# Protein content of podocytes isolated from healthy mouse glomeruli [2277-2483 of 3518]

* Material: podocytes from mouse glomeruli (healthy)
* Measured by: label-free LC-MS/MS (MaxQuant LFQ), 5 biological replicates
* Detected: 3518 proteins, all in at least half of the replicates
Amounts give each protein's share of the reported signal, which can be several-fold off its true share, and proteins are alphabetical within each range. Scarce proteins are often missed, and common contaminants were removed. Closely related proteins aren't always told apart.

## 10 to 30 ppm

| Symbol | Description |
| --- | --- |
| Aarsd1 | Alanyl-tRNA editing protein Aarsd1 |
| Abcc1 | Multidrug resistance-associated protein 1 |
| Abcd3 | ATP-binding cassette sub-family D member 3 |
| Ablim3 | Actin-binding LIM protein 3 |
| Abraxas2 | BRISC complex subunit Abraxas 2 |
| Acss1 | Acetyl-coenzyme A synthetase 2-like, mitochondrial |
| Adam9 | Disintegrin and metalloproteinase domain-containing protein 9 |
| Adprs | ADP-ribosylhydrolase ARH3 |
| Adss2 | Adenylosuccinate synthetase isozyme 2 |
| Agap3 | Arf-GAP with GTPase, ANK repeat and PH domain-containing protein 3 |
| Agl | Glycogen debranching enzyme |
| Ahctf1 | Protein ELYS |
| Aifm2 | Ferroptosis suppressor protein 1 |
| Aifm3 | Apoptosis-inducing factor 3 |
| Aimp2 | Aminoacyl tRNA synthase complex-interacting multifunctional protein 2 |
| Aldh5a1 | Succinate-semialdehyde dehydrogenase, mitochondrial |
| Aldob | Fructose-bisphosphate aldolase B |
| Amacr | Alpha-methylacyl-CoA racemase |
| Arfgef2 | Brefeldin A-inhibited guanine nucleotide-exchange protein 2 |
| Arhgef2 | Rho guanine nucleotide exchange factor 2 |
| Arid1a | AT-rich interactive domain-containing protein 1A |
| Asap1 | Arf-GAP with SH3 domain, ANK repeat and PH domain-containing protein 1 |
| Ate1 | Arginyl-tRNA--protein transferase 1 |
| Atp2c1 | Calcium-transporting ATPase type 2C member 1 |
| Baiap2 | BAR/IMD domain-containing adapter protein 2 |
| Bckdk | Branched-chain alpha-ketoacid dehydrogenase kinase |
| Bdh1 | D-beta-hydroxybutyrate dehydrogenase, mitochondrial |
| Bdh2 | Dehydrogenase/reductase SDR family member 6 |
| Ca2 | Carbonic anhydrase 2 |
| Cad | Multifunctional protein CAD |
| Camk1 | Calcium/calmodulin-dependent protein kinase type 1 |
| Ccdc22 | Coiled-coil domain-containing protein 22 |
| Cd9 | CD9 antigen |
| Cdc16 | Cell division cycle protein 16 homolog |
| Ces1f | Carboxylesterase 1F |
| Cggbp1 | CGG triplet repeat-binding protein 1 |
| Chmp2a | Charged multivesicular body protein 2a |
| Chmp6 | Charged multivesicular body protein 6 |
| Chpt1 | Cholinephosphotransferase 1 |
| Clpx | ATP-dependent clpX-like chaperone, mitochondrial |
| Cnn2 | Calponin-2 |
| Cnpy3 | Protein canopy homolog 3 |
| Coasy | Bifunctional coenzyme A synthase |
| Coro2a | Coronin-2A |
| Cox6b1 | Cytochrome c oxidase subunit 6B1 |
| Cpne2 | Copine-2 |
| Creld2 | Protein disulfide isomerase Creld2 |
| Csnk1d | Casein kinase I isoform delta |
| Degs1 | Sphingolipid delta(4)-desaturase DES1 |
| Derl2 | Derlin-2 |
| Dgat1 | Diacylglycerol O-acyltransferase 1 |
| Dgkh | Diacylglycerol kinase eta |
| Dnajc5 | DnaJ homolog subfamily C member 5 |
| Dnm3 | Dynamin-3 |
| Dock9 | Dedicator of cytokinesis 9 |
| Dtd1 | D-aminoacyl-tRNA deacylase 1 |
| Efr3a | Protein EFR3 homolog A |
| Ergic2 | Endoplasmic reticulum-Golgi intermediate compartment protein 2 |
| Erlin1 | Erlin-1 |
| Exoc5 | Exocyst complex component 5 |
| Exoc6b | Exocyst complex component 6B |
| Fabp5 | Fatty acid-binding protein 5 |
| Fahd1 | Oxaloacetate tautomerase FAHD1, mitochondrial |
| Fam210a | Protein FAM210A |
| Fam98a | Protein FAM98A |
| Fbxo22 | F-box only protein 22 |
| Fkbp15 | FK506-binding protein 15 |
| Foxc2 | Forkhead box protein C2 |
| Gak | Cyclin-G-associated kinase |
| Ganc | Neutral alpha-glucosidase C |
| Gatad2a | Transcriptional repressor p66 alpha |
| Gbp7 | Guanylate-binding protein 7 |
| Gde1 | Glycerophosphodiester phosphodiesterase 1 |
| Gipc1 | PDZ domain-containing protein GIPC1 |
| Gnl3 | Guanine nucleotide-binding protein-like 3 |
| Gpaa1 | GPI-anchor transamidase component GPAA1 |
| Gsk3a | Glycogen synthase kinase-3 alpha |
| Gusb | Beta-glucuronidase |
| H2ax | Histone H2AX |
| Hars2 | Histidine--tRNA ligase, mitochondrial |
| Igf2bp2 | Insulin-like growth factor 2 mRNA-binding protein 2 |
| Il6st | Interleukin-6 receptor subunit beta |
| Ipo4 | Importin-4 |
| Irf2bpl | Probable E3 ubiquitin-protein ligase IRF2BPL |
| Itch | E3 ubiquitin-protein ligase Itchy |
| Itprid2 | Protein ITPRID2 |
| Kyat3 | Kynurenine--oxoglutarate transaminase 3 |
| Lclat1 | Lysocardiolipin acyltransferase 1 |
| Ldlrap1 | Low density lipoprotein receptor adapter protein 1 |
| Lmbrd2 | G-protein coupled receptor-associated protein LMBRD2 |
| Lmf1 | Lipase maturation factor 1 |
| Lsm14a | Protein LSM14 homolog A |
| Lsp1 | Lymphocyte-specific protein 1 |
| Mad1l1 | Mitotic spindle assembly checkpoint protein MAD1 |
| Man2c1 | Alpha-mannosidase 2C1 |
| Map2k2 | Dual specificity mitogen-activated protein kinase kinase 2 |
| Marchf5 | E3 ubiquitin-protein ligase MARCHF5 |
| Mdp1 | Magnesium-dependent phosphatase 1 |
| Me2 | NAD-dependent malic enzyme, mitochondrial |
| Mia2 | Melanoma inhibitory activity protein 2 |
| Micu1 | Calcium uptake protein 1, mitochondrial |
| Mlst8 | Target of rapamycin complex subunit LST8 |
| Mtco1 | Cytochrome c oxidase subunit 1 |
| Nasp | Nuclear autoantigenic sperm protein |
| Ndrg3 | Protein NDRG3 |
| Ndufb3 | NADH dehydrogenase [ubiquinone] 1 beta subcomplex subunit 3 |
| Ndufb8 | NADH dehydrogenase [ubiquinone] 1 beta subcomplex subunit 8, mitochondrial |
| Ndufv2 | NADH dehydrogenase [ubiquinone] flavoprotein 2, mitochondrial |
| Nfkb2 | Nuclear factor NF-kappa-B p100 subunit |
| Nit1 | Deaminated glutathione amidase |
| Nit2 | Omega-amidase NIT2 |
| Nmi | N-myc-interactor |
| Npr3 | Atrial natriuretic peptide receptor 3 |
| Nras | GTPase NRas |
| Nudt16l1 | Tudor-interacting repair regulator protein |
| Nup54 | Nuclear pore complex protein Nup54 |
| Nup88 | Nuclear pore complex protein Nup88 |
| Nxn | Nucleoredoxin |
| Osgep | tRNA N6-adenosine threonylcarbamoyltransferase |
| Paf1 | RNA polymerase II-associated factor 1 homolog |
| Paip1 | Polyadenylate-binding protein-interacting protein 1 |
| Pard3 | Partitioning defective 3 homolog |
| Parp3 | Protein mono-ADP-ribosyltransferase PARP3 |
| Pea15 | Astrocytic phosphoprotein PEA-15 |
| Pelp1 | Proline-, glutamic acid- and leucine-rich protein 1 |
| Pgls | 6-phosphogluconolactonase |
| Phkb | Phosphorylase b kinase regulatory subunit beta |
| Phpt1 | 14 kDa phosphohistidine phosphatase |
| Pip4p2 | Type 2 phosphatidylinositol 4,5-bisphosphate 4-phosphatase |
| Pkn2 | Serine/threonine-protein kinase N2 |
| Plod1 | Procollagen-lysine,2-oxoglutarate 5-dioxygenase 1 |
| Plod3 | Multifunctional procollagen lysine hydroxylase and glycosyltransferase LH3 |
| Plrg1 | Pleiotropic regulator 1 |
| Plxdc2 | Plexin domain-containing protein 2 |
| Polr2c | DNA-directed RNA polymerase II subunit RPB3 |
| Polr2h | DNA-directed RNA polymerases I, II, and III subunit RPABC3 |
| Ppm1f | Protein phosphatase 1F |
| Ppp1r21 | Protein phosphatase 1 regulatory subunit 21 |
| Ppp6r3 | Serine/threonine-protein phosphatase 6 regulatory subunit 3 |
| Prkra | Interferon-inducible double-stranded RNA-dependent protein kinase activator A |
| Prp4k | Serine/threonine-protein kinase PRP4 homolog |
| Ptp4a2 | Protein tyrosine phosphatase type IVA 2 |
| Ptpn12 | Tyrosine-protein phosphatase non-receptor type 12 |
| Ptpn9 | Tyrosine-protein phosphatase non-receptor type 9 |
| Rab3gap1 | Rab3 GTPase-activating protein catalytic subunit |
| Ralb | Ras-related protein Ral-B |
| Rbm12 | RNA-binding protein 12 |
| Renbp | N-acylglucosamine 2-epimerase |
| Rimoc1 | RAB7A-interacting MON1-CCZ1 complex subunit 1 |
| Rnf20 | E3 ubiquitin-protein ligase BRE1A |
| Rnpep | Aminopeptidase B |
| Rnps1 | RNA-binding protein with serine-rich domain 1 |
| Rraga/Rragb | Ras-related GTP-binding protein A |
| RtcA | RNA 3'-terminal phosphate cyclase |
| Rufy1 | RUN and FYVE domain-containing protein 1 |
| Scamp4 | Secretory carrier-associated membrane protein 4 |
| Seh1l | Nucleoporin SEH1 |
| Setd3 | Actin-histidine N-methyltransferase |
| Setd7 | Histone-lysine N-methyltransferase SETD7 |
| Shroom2 | Protein Shroom2 |
| Skic3 | Superkiller complex protein 3 |
| Slc25a22 | Mitochondrial glutamate carrier 1 |
| Smarcd1 | SWI/SNF-related matrix-associated actin-dependent regulator of chromatin subfamily D member 1 |
| Smpd2 | Sphingomyelin phosphodiesterase 2 |
| Snrpb2 | U2 small nuclear ribonucleoprotein B'' |
| Spata13 | Spermatogenesis-associated protein 13 |
| Spcs3 | Signal peptidase complex subunit 3 |
| Srm | Spermidine synthase |
| Srp14 | Signal recognition particle 14 kDa protein |
| Stam | Signal transducing adapter molecule 1 |
| Strn4 | Striatin-4 |
| Stx2 | Syntaxin-2 |
| Stx6 | Syntaxin-6 |
| Tapt1 | Transmembrane anterior posterior transformation protein 1 |
| Tbc1d1 | TBC1 domain family member 1 |
| Tbc1d10a | TBC1 domain family member 10A |
| Tbca | Tubulin-specific chaperone A |
| Tgfb1i1 | Transforming growth factor beta-1-induced transcript 1 protein |
| Thoc3 | THO complex subunit 3 |
| Tmco1 | Calcium load-activated calcium channel |
| Tmem11 | Transmembrane protein 11, mitochondrial |
| Tmem87a | Transmembrane protein 87A |
| Tnfaip8 | Tumor necrosis factor alpha-induced protein 8 |
| Tpcn1 | Two pore calcium channel protein 1 |
| Tpp2 | Tripeptidyl-peptidase 2 |
| Tra2a | Transformer-2 protein homolog alpha |
| Trappc11 | Trafficking protein particle complex subunit 11 |
| Trappc13 | Trafficking protein particle complex subunit 13 |
| Trappc4 | Trafficking protein particle complex subunit 4 |
| Trip10 | Cdc42-interacting protein 4 |
| Tsnax | Translin-associated protein X |
| Ubr1 | E3 ubiquitin-protein ligase UBR1 |
| Uchl5 | Ubiquitin carboxyl-terminal hydrolase isozyme L5 |
| Ufc1 | Ubiquitin-fold modifier-conjugating enzyme 1 |
| Ufsp2 | Ufm1-specific protease 2 |
| Uqcc1 | Ubiquinol-cytochrome c reductase complex assembly factor 1 |
| Uqcc2 | Ubiquinol-cytochrome c reductase complex assembly factor 2 |
| Vasp | Vasodilator-stimulated phosphoprotein |
| Vps26c | Vacuolar protein sorting-associated protein 26C |
| Vps33a | Vacuolar protein sorting-associated protein 33A |
| Wbp2 | WW domain-binding protein 2 |
| Wdfy3 | WD repeat and FYVE domain-containing protein 3 |
| Wdr11 | WD repeat-containing protein 11 |
| Xpc | DNA repair protein complementing XP-C cells homolog |
| Yme1l1 | ATP-dependent zinc metalloprotease YME1L1 |
| Ythdf3 | YTH domain-containing family protein 3 |
| Zc3hav1 | Zinc finger CCCH-type antiviral protein 1 |